Bos taurus PDF – Peptide deformylase

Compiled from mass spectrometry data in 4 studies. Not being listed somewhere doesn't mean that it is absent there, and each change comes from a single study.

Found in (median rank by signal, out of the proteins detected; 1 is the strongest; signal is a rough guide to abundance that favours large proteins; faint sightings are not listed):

• myoblasts  rank 1800 of 4800 (1 study)
• sperm  rank 1700 of 2500 (1 study)
• kidney  rank 2700 of 5200 (1 study)

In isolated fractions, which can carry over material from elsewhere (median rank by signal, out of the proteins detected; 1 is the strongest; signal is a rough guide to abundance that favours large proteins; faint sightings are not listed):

• heart, mitochondria  rank 510 of 3500 (1 study)